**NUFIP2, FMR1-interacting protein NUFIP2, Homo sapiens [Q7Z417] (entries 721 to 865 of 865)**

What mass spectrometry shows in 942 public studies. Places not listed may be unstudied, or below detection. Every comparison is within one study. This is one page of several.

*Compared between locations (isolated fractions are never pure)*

- KURAMOCHI vs CAOV3 cells, in Homo sapiens: 1.7× lower (n=6)
- nucleus vs whole cell input, in human neural stem cells: 1.5× lower (n=4)
- nucleus vs cytosol, in human neural stem cells: 1.7× lower (n=4)
- PC3 vs 22RV1 cells, both vehicle controls in full medium, in Homo sapiens: 1.8× lower (n=2)

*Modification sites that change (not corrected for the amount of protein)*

- S107 phosphorylation (Q7Z417): okadaic acid vs untreated, in human retinal pigment epithelial cells: 3.9× higher (n=3)
- S112 phosphorylation (Q7Z417): cisplatin for 24 h vs untreated, V5-CT45 cells, in human OVCAR5 ovarian cancer cells: 1.5× lower (n=4)
- S112 phosphorylation (Q7Z417): okadaic acid vs untreated, in human retinal pigment epithelial cells: 2.2× higher (n=3)
- S112 phosphorylation (Q7Z417): DYRK1A(WT)-SFB overexpression vs parental, in human RPE-1 retinal pigment epithelial cells: 1.5× higher (n=4)
- S112 phosphorylation (Q7Z417): kinase-dead DYRK1A(K188R)-SFB vs wild-type DYRK1A-SFB overexpression, in human RPE-1 retinal pigment epithelial cells: 1.6× lower (n=4)
- S112 phosphorylation (Q7Z417): 2 µM rosiglitazone vs solvent control, in differentiated human SGBS adipocytes at day 12: 1.6× higher (n=4)
- S113 phosphorylation (Q7Z417): RICTOR shRNA vs scrambled shRNA, both not irradiated, in human ACHN kidney cancer cells with RICTOR shRNA vs human ACHN kidney cancer cells with scrambled shRNA: 2.5× higher (n=4)
- S159 phosphorylation (Q7Z417): vvDD-IL2 vaccinia virus infection vs mock, in human PANC-1 pancreatic carcinoma cells: 3.1× higher (n=4)
- S172 phosphorylation (Q7Z417): vvDD-IL2 vaccinia virus infection vs mock, in human PANC-1 pancreatic carcinoma cells: 2.9× higher (n=4)
- S212 phosphorylation (Q7Z417): 30 min anti-IgM stimulation vs unstimulated, both with DMSO solvent, in human BL-2 Burkitt lymphoma cells: 1.7× lower (n=2)
- S212 phosphorylation (Q7Z417): CRP-XL (10 µg/ml, 5 min) vs resting, in washed blood platelets from healthy adult volunteers: 1.6× lower (n=5)
- S212 phosphorylation (Q7Z417): activation for 18 h vs unstimulated, in human Jurkat T cells: 1.7× lower (n=3)
- S212 phosphorylation (Q7Z417): USP7 inhibitor (2 h) vs untreated, in human retinal pigment epithelial cells: 1.4× lower (n=3)
- S212 phosphorylation (Q7Z417): USP7 inhibitor (4 h) vs untreated, in human retinal pigment epithelial cells: 1.4× lower (n=2)
- S212 phosphorylation (Q7Z417): okadaic acid vs untreated, in human retinal pigment epithelial cells: 1.6× lower (n=3)
- S212 phosphorylation (Q7Z417): kinase-dead DYRK1A(K188R)-SFB vs wild-type DYRK1A-SFB overexpression, in human RPE-1 retinal pigment epithelial cells: 1.4× lower (n=4)
- S212 phosphorylation (Q7Z417): 2 µM rosiglitazone vs solvent control, in differentiated human SGBS adipocytes at day 12: 1.7× higher (n=4)
- S212 phosphorylation (Q7Z417): differentiated adipocytes (solvent) vs preadipocytes, in differentiated human SGBS adipocytes at day 12 vs human SGBS preadipocytes: 2.3× lower (n=4)
- S212 phosphorylation (Q7Z417): 8 days vs 0 min of differentiation, in human pluripotent stem cells differentiating into cerebral organoids: 1.4× lower (n=4)
- S212 phosphorylation (Q7Z417): LB-100 (4 µM, 12 h) vs untreated, in human SW-480 colorectal adenocarcinoma cells: 1.5× lower (n=4)
- S214 phosphorylation (Q7Z417): 30 min anti-IgM stimulation vs unstimulated, both with DMSO solvent, in human BL-2 Burkitt lymphoma cells: 2.1× lower (n=2)
- S214 phosphorylation (Q7Z417): DYRK1B-SFB overexpression (doxycycline, 36 h) vs DYRK1B control line, in human RPE1 epithelial cells: 1.5× lower (n=2)
- S214 phosphorylation (Q7Z417): 2 µM rosiglitazone vs solvent control, in differentiated human SGBS adipocytes at day 12: 1.5× higher (n=4)
- S214 phosphorylation (Q7Z417): differentiated adipocytes (solvent) vs preadipocytes, in differentiated human SGBS adipocytes at day 12 vs human SGBS preadipocytes: 3.4× lower (n=4)
- S303 phosphorylation (Q7Z417): 30 min anti-IgM stimulation vs unstimulated, both with DMSO solvent, in human BL-2 Burkitt lymphoma cells: 1.8× higher (n=2)
- S303 phosphorylation (Q7Z417): vvDD-IL2 vaccinia virus infection vs mock, in human PANC-1 pancreatic carcinoma cells: 2.6× higher (n=4)
- S376 phosphorylation (Q7Z417): MRTX1257 (72 h) vs DMSO, in human NCI-H358 lung cancer cells: 1.4× lower (n=4)
- S376 phosphorylation (Q7Z417): MRTX1257 (24 h) vs DMSO, in human MIA PaCa-2 pancreatic cancer cells: 2.2× lower (n=4)
- S376 phosphorylation (Q7Z417): copanlisib plus subasumstat (24 h) vs vehicle control (24 h), in human pancreatic ductal adenocarcinoma cells: 2.1× lower (n=3)
- S376 phosphorylation (Q7Z417): MRTX1257 (24 h) vs DMSO, in human SW837 colorectal cancer cells: 1.6× lower (n=4)
- S379 phosphorylation (Q7Z417): vvDD-IL2 vaccinia virus infection vs mock, in human PANC-1 pancreatic carcinoma cells: 2.2× higher (n=4)
- S381 phosphorylation (Q7Z417): vvDD-IL2 vaccinia virus infection vs mock, in human PANC-1 pancreatic carcinoma cells: 2.6× higher (n=4)
- S382 phosphorylation (Q7Z417): vvDD-IL2 vaccinia virus infection vs mock, in human PANC-1 pancreatic carcinoma cells: 2.1× higher (n=4)
- S404 phosphorylation (Q7Z417): 10% serum (10 min) vs untreated, in human ML-1 cells: 12× higher (n=4)
- S572 phosphorylation (Q7Z417): MRTX1257 (24 h) vs DMSO, in human MIA PaCa-2 pancreatic cancer cells: 1.5× lower (n=4)
- S572 phosphorylation (Q7Z417): cisplatin for 24 h vs untreated, V5-CT45 cells, in human OVCAR5 ovarian cancer cells: 2× lower (n=4)
- S572 phosphorylation (Q7Z417): vvDD-IL2 vaccinia virus infection vs mock, in human PANC-1 pancreatic carcinoma cells: 1.5× lower (n=4)
- S572 phosphorylation (Q7Z417): copanlisib plus subasumstat (24 h) vs vehicle control (24 h), in human pancreatic ductal adenocarcinoma cells: 1.9× lower (n=3)
- S572 phosphorylation (Q7Z417): DYRK1B-SFB overexpression (doxycycline, 36 h) vs DYRK1B control line, in human RPE1 epithelial cells: 2.2× higher (n=2)
- S572 phosphorylation (Q7Z417): DYRK1A(WT)-SFB overexpression vs parental, in human RPE-1 retinal pigment epithelial cells: 2.9× higher (n=4)
- S572 phosphorylation (Q7Z417): kinase-dead DYRK1A(K188R)-SFB vs wild-type DYRK1A-SFB overexpression, in human RPE-1 retinal pigment epithelial cells: 3× lower (n=4)
- S572 phosphorylation (Q7Z417): 2 µM rosiglitazone vs solvent control, in differentiated human SGBS adipocytes at day 12: 12× higher (n=4)
- S572 phosphorylation (Q7Z417): differentiated adipocytes (solvent) vs preadipocytes, in differentiated human SGBS adipocytes at day 12 vs human SGBS preadipocytes: 15× lower (n=4)
- S572 phosphorylation (Q7Z417): SCF (30 min) vs untreated, in human skin-derived mast cells cultured from skin: 1.5× higher (n=3)
- S572 phosphorylation (Q7Z417): SCF (30 min) vs untreated, in human skin-derived mast cells cultured from foreskin tissue: 1.5× higher (n=3)
- S572 phosphorylation (Q7Z417): 4 days vs 0 min of differentiation, in human pluripotent stem cells differentiating into cerebral organoids: 1.6× lower (n=4)
- S572 phosphorylation (Q7Z417): 8 days vs 0 min of differentiation, in human pluripotent stem cells differentiating into cerebral organoids: 1.7× lower (n=4)
- S586 phosphorylation (Q7Z417): 10% serum (10 min) vs untreated, in human DLD-1 cells: 95× higher (n=4)
- S586 phosphorylation (Q7Z417): 10% serum (10 min) vs untreated, in human ML-1 cells: 8.1× higher (n=4)
- S586 phosphorylation (Q7Z417): vvDD-IL2 vaccinia virus infection vs mock, in human PANC-1 pancreatic carcinoma cells: 1.5× higher (n=4)
- S592 phosphorylation (Q7Z417): okadaic acid vs untreated, in human retinal pigment epithelial cells: 3.5× higher (n=3)
- S607 phosphorylation (Q7Z417): vvDD-IL2 vaccinia virus infection vs mock, in human PANC-1 pancreatic carcinoma cells: 5.3× higher (n=4)
- S608 phosphorylation (Q7Z417): 10% serum (10 min) vs untreated, in human cardiac myocytes (HCM) in culture: 2.1× lower (n=4)
- S608 phosphorylation (Q7Z417): 10% serum (10 min) vs untreated, in human DLD-1 cells: 1.8× lower (n=4)
- S608 phosphorylation (Q7Z417): 10% serum (10 min) vs untreated, in human HaCaT cells: 2.3× lower (n=4)
- S608 phosphorylation (Q7Z417): vvDD-IL2 vaccinia virus infection vs mock, in human PANC-1 pancreatic carcinoma cells: 1.9× higher (n=4)
- S616 phosphorylation (Q7Z417): vvDD-IL2 vaccinia virus infection vs mock, in human PANC-1 pancreatic carcinoma cells: 1.4× higher (n=4)
- S616 phosphorylation (Q7Z417): okadaic acid vs untreated, in human retinal pigment epithelial cells: 5.8× higher (n=3)
- S629 phosphorylation (Q7Z417): 30 min anti-IgM stimulation vs unstimulated, both with DMSO solvent, in human BL-2 Burkitt lymphoma cells: 1.8× higher (n=2)
- S629 phosphorylation (Q7Z417): hydrocortisone (2.75 µM, 48 h) vs vehicle, in human H1944 lung adenocarcinoma cells grown after hormone deprivation: 2.4× lower (n=3)
- S629 phosphorylation (Q7Z417): MRTX1257 (24 h) vs DMSO, in human NCI-H358 lung cancer cells: 2.3× lower (n=4)
- S629 phosphorylation (Q7Z417): monkeypox virus infection (24 h) vs mock, in human foreskin fibroblast HFF-1 cells: 2.2× higher (n=5)
- S629 phosphorylation (Q7Z417): activation for 15 min vs unstimulated, in human Jurkat T cells: 2× higher (n=3)
- S629 phosphorylation (Q7Z417): activation for 6 h vs unstimulated, in human Jurkat T cells: 2.6× higher (n=3)
- S629 phosphorylation (Q7Z417): activation for 18 h vs unstimulated, in human Jurkat T cells: 3.2× higher (n=3)
- S629 phosphorylation (Q7Z417): MRTX1257 (24 h) vs DMSO, in human MIA PaCa-2 pancreatic cancer cells: 1.7× lower (n=4)
- S629 phosphorylation (Q7Z417): lapatinib (24 h) vs DMSO, in human OE19 oesophageal adenocarcinoma cells: 2.9× lower (n=3)
- S629 phosphorylation (Q7Z417): cisplatin for 24 h vs untreated, V5 control cells, in human OVCAR5 ovarian cancer cells: 2.1× lower (n=4)
- S629 phosphorylation (Q7Z417): cisplatin for 24 h vs untreated, V5-CT45 cells, in human OVCAR5 ovarian cancer cells: 2.1× lower (n=4)
- S629 phosphorylation (Q7Z417): USP7 inhibitor (4 h) vs untreated, in human retinal pigment epithelial cells: 1.4× higher (n=2)
- S629 phosphorylation (Q7Z417): okadaic acid vs untreated, in human retinal pigment epithelial cells: 1.4× higher (n=3)
- S629 phosphorylation (Q7Z417): DYRK1A(WT)-SFB overexpression vs parental, in human RPE-1 retinal pigment epithelial cells: 1.6× higher (n=4)
- S629 phosphorylation (Q7Z417): kinase-dead DYRK1A(K188R)-SFB vs wild-type DYRK1A-SFB overexpression, in human RPE-1 retinal pigment epithelial cells: 1.5× lower (n=4)
- S629 phosphorylation (Q7Z417): SCF (8 min) vs untreated, in human skin-derived mast cells cultured from skin: 2.6× higher (n=3)
- S629 phosphorylation (Q7Z417): SCF (30 min) vs untreated, in human skin-derived mast cells cultured from skin: 3.8× higher (n=3)
- S629 phosphorylation (Q7Z417): SCF (8 min) vs untreated, in human skin-derived mast cells cultured from foreskin tissue: 2.6× higher (n=3)
- S629 phosphorylation (Q7Z417): SCF (30 min) vs untreated, in human skin-derived mast cells cultured from foreskin tissue: 3.8× higher (n=3)
- S629 phosphorylation (Q7Z417): 4 days vs 0 min of differentiation, in human pluripotent stem cells differentiating into cerebral organoids: 1.6× lower (n=4)
- S629 phosphorylation (Q7Z417): 8 days vs 0 min of differentiation, in human pluripotent stem cells differentiating into cerebral organoids: 1.6× lower (n=4)
- S629 phosphorylation (Q7Z417): MRTX1257 (24 h) vs DMSO, in human SW837 colorectal cancer cells: 1.6× lower (n=4)
- S629 phosphorylation (Q7Z417): hypoxia and glucose deprivation vs normoxia and glucose-replete, in human T24 bladder cancer cells: 2.7× lower (n=3)
- S629 phosphorylation (Q7Z417): lipid-tethered Siglec-9 glycopolypeptide vs vehicle, both with LPS for 5 min, in CMAS knockout THP-1 macrophages stimulated with LPS: 1.5× higher (n=3)
- S652 phosphorylation (Q7Z417): 30 min anti-IgM stimulation vs unstimulated, both with DMSO solvent, in human BL-2 Burkitt lymphoma cells: 1.3× higher (n=2)
- S652 phosphorylation (Q7Z417): CRP-XL (10 µg/ml, 5 min) vs resting, in washed blood platelets from healthy adult volunteers: 1.7× higher (n=5)
- S652 phosphorylation (Q7Z417): 10% serum (10 min) vs untreated, in human cardiac myocytes (HCM) in culture: 1.5× higher (n=4)
- S652 phosphorylation (Q7Z417): Salmonella infection (30 min) vs uninfected, in human HCT116 cells: 1.6× higher (n=3)
- S652 phosphorylation (Q7Z417): Salmonella infection (2 h) vs uninfected, in human HCT116 cells: 1.9× higher (n=3)
- S652 phosphorylation (Q7Z417): cisplatin for 24 h vs untreated, V5 control cells, in human OVCAR5 ovarian cancer cells: 2.1× lower (n=4)
- S652 phosphorylation (Q7Z417): cisplatin for 24 h vs untreated, V5-CT45 cells, in human OVCAR5 ovarian cancer cells: 3.1× lower (n=4)
- S652 phosphorylation (Q7Z417): kinase-dead DYRK1A(K188R)-SFB vs wild-type DYRK1A-SFB overexpression, in human RPE-1 retinal pigment epithelial cells: 1.5× lower (n=4)
- S652 phosphorylation (Q7Z417): 2 µM rosiglitazone vs solvent control, in differentiated human SGBS adipocytes at day 12: 21× higher (n=4)
- S652 phosphorylation (Q7Z417): MRTX1257 (72 h) vs DMSO, in human SW837 colorectal cancer cells: 2.1× lower (n=4)
- S655 phosphorylation (Q7Z417): 30 min anti-IgM stimulation vs unstimulated, both with DMSO solvent, in human BL-2 Burkitt lymphoma cells: 1.4× higher (n=2)
- S655 phosphorylation (Q7Z417): USP7 inhibitor (2 h) vs untreated, in human retinal pigment epithelial cells: 1.5× higher (n=3)
- S655 phosphorylation (Q7Z417): USP7 inhibitor (4 h) vs untreated, in human retinal pigment epithelial cells: 1.4× higher (n=2)
- S655 phosphorylation (Q7Z417): okadaic acid vs untreated, in human retinal pigment epithelial cells: 1.4× higher (n=3)
- S692 phosphorylation (Q7Z417): USP7 inhibitor (2 h) vs untreated, in human retinal pigment epithelial cells: 1.5× higher (n=3)
- S692 phosphorylation (Q7Z417): USP7 inhibitor (4 h) vs untreated, in human retinal pigment epithelial cells: 1.8× higher (n=2)
- S692 phosphorylation (Q7Z417): DYRK1A(WT)-SFB overexpression vs parental, in human RPE-1 retinal pigment epithelial cells: 1.4× higher (n=4)
- S692 phosphorylation (Q7Z417): kinase-dead DYRK1A(K188R)-SFB vs wild-type DYRK1A-SFB overexpression, in human RPE-1 retinal pigment epithelial cells: 1.5× lower (n=4)
- T219 phosphorylation (Q7Z417): 30 min anti-IgM stimulation vs unstimulated, both with DMSO solvent, in human BL-2 Burkitt lymphoma cells: 2.1× lower (n=2)
- T219 phosphorylation (Q7Z417): MRTX1257 (24 h) vs DMSO, in human MIA PaCa-2 pancreatic cancer cells: 2× lower (n=4)
- T219 phosphorylation (Q7Z417): vvDD-IL2 vaccinia virus infection vs mock, in human PANC-1 pancreatic carcinoma cells: 1.3× lower (n=4)
- T220 phosphorylation (Q7Z417): 30 min anti-IgM stimulation vs unstimulated, both with DMSO solvent, in human BL-2 Burkitt lymphoma cells: 1.6× lower (n=2)
- T220 phosphorylation (Q7Z417): MRTX1257 (24 h) vs DMSO, in human NCI-H358 lung cancer cells: 1.5× lower (n=4)
- T220 phosphorylation (Q7Z417): vvDD-IL2 vaccinia virus infection vs mock, in human PANC-1 pancreatic carcinoma cells: 1.6× lower (n=4)
- T220 phosphorylation (Q7Z417): USP7 inhibitor (4 h) vs untreated, in human retinal pigment epithelial cells: 1.5× higher (n=2)
- T220 phosphorylation (Q7Z417): DYRK1B-SFB overexpression (doxycycline, 36 h) vs DYRK1B control line, in human RPE1 epithelial cells: 1.7× lower (n=2)
- T220 phosphorylation (Q7Z417): 4 days vs 0 min of differentiation, in human pluripotent stem cells differentiating into cerebral organoids: 2.3× lower (n=4)
- T220 phosphorylation (Q7Z417): 8 days vs 0 min of differentiation, in human pluripotent stem cells differentiating into cerebral organoids: 2.3× lower (n=4)
- T220 phosphorylation (Q7Z417): LB-100 (4 µM, 12 h) vs untreated, in human SW-480 colorectal adenocarcinoma cells: 1.7× higher (n=4)
- T220 phosphorylation (Q7Z417): MRTX1257 (72 h) vs DMSO, in human SW837 colorectal cancer cells: 1.3× higher (n=4)
- T571 phosphorylation (Q7Z417): hypoxia and glucose deprivation vs normoxia and glucose-replete, in human 5637 bladder cancer cells: quantified only in 5637 normoxia (n=3)
- T571 phosphorylation (Q7Z417): MRTX1257 (24 h) vs DMSO, in human MIA PaCa-2 pancreatic cancer cells: 1.5× lower (n=4)
- T571 phosphorylation (Q7Z417): copanlisib (24 h) vs vehicle control (24 h), in human pancreatic ductal adenocarcinoma cells: 1.7× lower (n=3)
- T571 phosphorylation (Q7Z417): copanlisib plus subasumstat (24 h) vs vehicle control (24 h), in human pancreatic ductal adenocarcinoma cells: 1.7× lower (n=3)
- T571 phosphorylation (Q7Z417): DYRK1B-SFB overexpression (doxycycline, 36 h) vs DYRK1B control line, in human RPE1 epithelial cells: 1.7× higher (n=2)
- T571 phosphorylation (Q7Z417): DYRK1A(WT)-SFB overexpression vs parental, in human RPE-1 retinal pigment epithelial cells: 2.9× higher (n=4)
- T571 phosphorylation (Q7Z417): kinase-dead DYRK1A(K188R)-SFB vs wild-type DYRK1A-SFB overexpression, in human RPE-1 retinal pigment epithelial cells: 3× lower (n=4)
- T571 phosphorylation (Q7Z417): differentiated adipocytes (solvent) vs preadipocytes, in differentiated human SGBS adipocytes at day 12 vs human SGBS preadipocytes: quantified only in preadipocytes (n=4)
- T87 phosphorylation (Q7Z417): HBSS starvation (1 h) vs fed DMEM, in human A549 cells: 3.2× lower (n=6)
- T87 phosphorylation (Q7Z417): 30 min anti-IgM stimulation vs unstimulated, both with DMSO solvent, in human BL-2 Burkitt lymphoma cells: 3.6× lower (n=2)
- T87 phosphorylation (Q7Z417): orthochromatic stage vs polychromatophilic stage, in FACS-sorted erythroid cells from in vitro differentiation of human CD34+ hematopoietic stem and progenitor cells: 3.1× lower (n=4)
- T87 phosphorylation (Q7Z417): MRTX1257 (24 h) vs DMSO, in human NCI-H358 lung cancer cells: 1.9× lower (n=4)
- T87 phosphorylation (Q7Z417): vvDD-IL2 vaccinia virus infection vs mock, in human PANC-1 pancreatic carcinoma cells: 2.3× lower (n=4)
- T87 phosphorylation (Q7Z417): okadaic acid vs untreated, in human retinal pigment epithelial cells: 1.6× higher (n=3)
- T87 phosphorylation (Q7Z417): 4 days vs 0 min of differentiation, in human pluripotent stem cells differentiating into cerebral organoids: 2.1× lower (n=4)
- T87 phosphorylation (Q7Z417): 8 days vs 0 min of differentiation, in human pluripotent stem cells differentiating into cerebral organoids: 2.4× lower (n=4)
- T87 phosphorylation (Q7Z417): LB-100 (4 µM, 12 h) vs untreated, in human SW-480 colorectal adenocarcinoma cells: 3.6× higher (n=4)
- T87 phosphorylation (Q7Z417): MRTX1257 (72 h) vs DMSO, in human SW837 colorectal cancer cells: 1.4× lower (n=4)
- T87 phosphorylation (Q7Z417): 10 µM ALGERNON (72 h) vs untreated, in human U251 glioblastoma cells: 2.4× higher (n=4)
- Y197 phosphotyrosine (Q7Z417): pirtobrutinib vs DMSO in wild-type BTK cells, in human TMD8 lymphoma cells expressing BTK: 1.9× lower (n=2)
- Y218 phosphorylation (Q7Z417): imatinib vs untreated in K562, in human K562 chronic myeloid leukemia cells and their imatinib-resistant derivative ImR: 2.8× lower (n=4)
- Y218 phosphorylation (Q7Z417): 10% serum (10 min) vs untreated, in human MIA PaCa-2 cells: 2.2× lower (n=4)
- Y218 phosphotyrosine (Q7Z417): BTK L528W vs wild-type BTK, both DMSO-treated, in human TMD8 lymphoma cells expressing BTK: 1.4× higher (n=2)
- Y218 phosphotyrosine (Q7Z417): pirtobrutinib vs DMSO in wild-type BTK cells, in human TMD8 lymphoma cells expressing BTK: 2× higher (n=2)
- Y218 phosphotyrosine (Q7Z417): pirtobrutinib vs DMSO in BTK L528W cells, in human TMD8 lymphoma cells expressing BTK: 1.6× higher (n=3)
- Y282 and/or T284 phosphorylation (Q7Z417): longdaysin (10 µM, 48 h) vs DMSO, in human U2OS cells: 1.5× higher (n=3)
- Y619 phosphotyrosine (Q7Z417): BTK L528W vs wild-type BTK, both DMSO-treated, in human TMD8 lymphoma cells expressing BTK: 1.7× higher (n=2)
- Y619 phosphotyrosine (Q7Z417): pirtobrutinib vs DMSO in wild-type BTK cells, in human TMD8 lymphoma cells expressing BTK: 2× higher (n=2)
- Y619 phosphotyrosine (Q7Z417): pirtobrutinib vs DMSO in BTK L528W cells, in human TMD8 lymphoma cells expressing BTK: 1.6× higher (n=3)